Proteome of gp100-activated splenocytes from pmel TCR-transgenic mice, wild-type and Pim2 knockout pooled (1 to 459 of 5050)

Splenocytes were taken from pmel mice, whose CD8 T cells carry a transgenic T cell receptor recognizing the melanocyte antigen gp100. They were stimulated with gp100 peptide for 3 days before lysis. Cells from wild-type mice and from mice lacking Pim2 are pooled here. Pim2 is a serine/threonine kinase of the PIM family that the study identifies as a brake on CD8 T cell effector function.

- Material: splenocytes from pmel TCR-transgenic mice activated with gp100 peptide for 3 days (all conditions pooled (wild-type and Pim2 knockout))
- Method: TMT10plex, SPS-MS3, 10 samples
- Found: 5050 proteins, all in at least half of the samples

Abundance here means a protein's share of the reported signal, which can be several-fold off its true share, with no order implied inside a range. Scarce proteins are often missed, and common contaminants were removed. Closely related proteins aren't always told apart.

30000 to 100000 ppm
- Actb
- H2bc26/H2bu2

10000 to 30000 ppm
- Eno1
- Gapdh
- Hnrnpa0
- Hsp90ab1
- Hspa8
- Ldha
- Ncl
- Pkm

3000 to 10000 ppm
- Aldoa
- Anxa6
- Atp5f1b
- Calr
- Cct4
- Cfl1
- Coro1a
- Eef1a1
- Eef2
- Eif5a
- H2ax
- H4c1
- Hnrnpk
- Hsp90aa1
- Hspd1
- Lcp1
- Lmnb1
- Myh9
- Npm1
- Pcna
- Pdia3
- Pfn1
- Pgk1
- Ppia
- Prdx1
- Rps27a/Ubb/Ubc
- Slc25a5
- Tkt
- Tpi1
- Tuba1c/Tuba8
- Tubb4b
- Ywhae

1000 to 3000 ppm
- Actc1/Actg2/Acta2
- Actn4
- Actr3
- Anp32a
- Anxa2
- Arhgdia
- Arhgdib
- Atic
- Atp5f1a
- Calm3/Calm2/Calm1
- Cap1
- Cbx3
- Cct2
- Cct3
- Cct5
- Cct6a
- Cct7
- Cct8
- Clic1
- Cltc
- Cotl1
- Crip1
- Dars1
- Ddx39b
- Ddx5
- Eef1g
- Eif2s3x/Eif2s3y
- Eif3a
- Eif4a1
- Eprs1
- Ezr
- Fasn
- Gars1
- Gdi2
- Gimap4
- Gpi
- Gvin1
- Gzmb
- H3c1
- Hcls1
- Hmgb2
- Hnrnpa2b1
- Hnrnpa3
- Hnrnpab
- Hnrnpc
- Hnrnpd
- Hnrnpf
- Hnrnpl
- Hnrnpm
- Hnrnpu
- Hnrnpul2
- Hsp90b1
- Hspa4
- Hspa5
- Hspa9
- Hspe1
- Ipo5
- Khsrp
- Lgals1
- Mcm3
- Mcm6
- Mdh2
- Mif
- Msn
- Mthfd1l
- Myl6
- Naca
- Nme2
- P4hb
- Pa2g4
- Pabpc1
- Park7
- Pcbp1
- Pfkp
- Pgam1
- Phb2
- Prdx2
- Psat1
- Psma1
- Psme1
- Psme2
- Ptma
- Ptpn6
- Ptprc
- Rack1
- Ran/Rasl2-9
- Rbbp7
- Rpl3
- Rpl31
- Rplp0
- Rps19
- Rps3
- Rps3a
- Rpsa
- Samhd1
- Septin6
- Septin7
- Set
- Sfpq
- Shmt2
- Snrpb/Snrpn
- Snu13
- Sptan1
- Sptbn1
- St13
- Stat1
- Stip1
- Stmn1
- Syncrip
- Tagln2
- Tcp1
- Tln1
- Tmsb4x
- Tpm3
- Tpm4
- Trim28
- Txn
- Uba1
- Vars1
- Vcp
- Vdac1
- Vim
- Ywhag
- Ywhaz

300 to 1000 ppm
- Aars1
- Acin1
- Acly
- Aco2
- Actn1
- Actr2
- Ahcy
- Ak2
- Akr1b1
- Aldh18a1
- Alyref
- Anxa5
- Ap2b1
- Apex1
- Arcn1
- Arf1/Arf3/Arf2
- Arhgap45
- Arhgef1
- Arpc1b
- Arpc2
- Arpc3
- Atp1a1
- Atp5po
- Bin2
- Blmh
- Bzw1
- Cacybp
- Cad
- Cand1
- Canx
- Capza1
- Capzb
- Casp3
- Cbx5
- Cdc37
- Cdc42
- Chd4
- Cnbp
- Copb1
- Cs
- Cse1l
- Cycs
- Cyrib
- Dcps
- Ddb1
- Ddx1
- Ddx21
- Ddx39a
- Ddx3x/D1Pas1
- Dek
- Dhfr
- Dhx15
- Dhx9
- Dld
- Dnajc8
- Dock2
- Dpysl2
- Dut
- Dync1h1
- Eef1b
- Eef1d
- Eftud2
- Eif2s1
- Eif3b
- Eif3c
- Eif3e
- Eif3f
- Eif3j1/Eif3j2
- Eif3l
- Eif4a3
- Eif4g1
- Eif4h
- Eif5
- Elavl1
- Erh
- Etf1
- Etfa
- Etfb
- Ewsr1
- Fam107b
- Fau
- Fdps
- Fermt3
- Fh
- Fkbp4
- Flna
- Fmnl1
- Fubp1
- Fus
- G3bp1
- Ganab
- Gart
- Gcn1
- Glrx3
- Glud1
- Gmps
- Gnai2
- Got2
- Grb2
- Gspt1
- H2-K1
- Hadha
- Hars1
- Hdgf
- Hk1
- Hk2
- Hmgb1
- Hmgn5
- Hnrnpa1
- Hnrnph1
- Hprt1
- Hsph1
- Hyou1
- Iars1
- Idi1
- Immt
- Impdh2
- Iqgap1
- Kars1
- Kpnb1
- Lars1
- Lbr
- Lig1
- Lonp1
- Lrpprc
- Lsp1
- Lta4h
- Luc7l2
- Mapre1
- Mars1
- Matr3
- Mcm2
- Mcm4
- Mcm5
- Mcm7
- Mdh1
- Me2
- Mthfd1
- Mtpn
- Mybbp1a
- Naa15
- Nampt
- Nap1l1
- Nap1l4
- Nars1
- Nasp
- Ncapd2
- Nfkb1
- Nme1
- Nono
- Nsun2
- Nudc
- Numa1
- Oxct1
- Paics
- Pcbp2
- Pdcd6ip
- Pdia4
- Pdia6
- Pgd
- Pgm1
- Phb1
- Phgdh
- Plec
- Pold1
- Ppa1
- Ppib
- Ppid
- Ppp1ca
- Ppp2r1a
- Prdx5
- Prdx6
- Prmt1
- Prpf8
- Prps2
- Psap
- Psma3
- Psma4
- Psma5
- Psma6
- Psma7
- Psmb1
- Psmb7
- Psmc2
- Psmc3
- Psmc4
- Psmc5
- Psmc6
- Psmd1
- Psmd14
- Psmd2
- Psmd3
- Psmd6
- Psme3
- Ptbp1
- Rad23b
- Ranbp1
- Ranbp2
- Rap1b
- Rars1
- Rbm25
- Rbm3
- Rbmxl1
- Rcc2
- Rhoa/Rhoc
- Rpa1
- Rpl10a
- Rpl11
- Rpl12
- Rpl13a
- Rpl15
- Rpl23a
- Rpl30
- Rpl32
- Rpl35a
- Rpl4
- Rpl5
- Rplp1
- Rplp2
- Rps11
- Rps12
- Rps15a
- Rps16
- Rps2
- Rps20
- Rps21
- Rps27
- Rps28
- Rps4x
- Rps5
- Rps7
- Rps8
- Rrm1
- Rtcb
- Ruvbl1
- Ruvbl2
- S100a11
- Sae1
- Sars1
- Sdha
- Sdhb
- Septin1
- Septin9
- Serbp1
- Sf3a1
- Sf3a3
- Sf3b1
- Sf3b3
- Slc25a3
- Smc1a
- Smc2
- Smc4
- Smchd1
- Snd1
- Snrnp200
- Snrpd2
- Snrpd3
- Sri
- Srsf1
- Srsf2
- Srsf3
- Ssb
- Ssrp1
- Sumo2
- Supt16h
- Taldo1
- Tardbp
- Tars1
- Tcof1
- Tfrc
- Thrap3
- Thy1
- Top2a
- Tpr
- Tpt1
- Tra2b
- Trap1
- Tubb5
- Tufm
- Twf2
- U2af2
- Uba2
- Ube2d3
- Ube2i
- Ube2n
- Umps
- Usp5
- Usp7
- Wars1
- Wdr1
- Xpo1
- Yars1
- Ywhah

Glycolytic enzymes are prominent near the top of the list, including lactate dehydrogenase A, GAPDH, enolase, pyruvate kinase, phosphoglycerate kinase, triosephosphate isomerase and aldolase, which fits the glycolytic switch of T cells after antigen stimulation. Proliferation-associated proteins such as PCNA, nucleophosmin and nucleolin rank high, along with the leukocyte cytoskeletal proteins plastin-2 and coronin-1A. The values are each protein's share of the total signal, not absolute amounts. The starting material was whole splenocytes, so other spleen cell types may contribute alongside the expanded antigen-specific CD8 T cells.